== Butyrophilin like 10 (Btnl10), Rattus norvegicus ==

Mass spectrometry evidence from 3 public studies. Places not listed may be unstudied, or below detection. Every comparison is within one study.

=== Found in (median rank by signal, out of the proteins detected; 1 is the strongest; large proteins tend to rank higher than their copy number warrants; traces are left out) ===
• blood; no. 58 of 1400 (1 study)
• urine; no. 180 of 1900 (1 study)

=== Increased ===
• cryoapplication spinal cord injury site vs intact (15 h) [spinal cord of adult Sprague-Dawley rats]: 2.9-fold (n=2)